# Cavia porcellus LANCL1 (Uncharacterized protein)

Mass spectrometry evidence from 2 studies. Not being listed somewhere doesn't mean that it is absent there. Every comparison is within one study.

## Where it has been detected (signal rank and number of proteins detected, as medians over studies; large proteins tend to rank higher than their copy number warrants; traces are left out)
- retina [rank 750 of 6600 (1 study)]
- cochlea [rank 360 of 1300 (1 study)]
- choroid [rank 1500 of 6700 (1 study)]
- sclera [rank 2000 of 6100 (1 study)]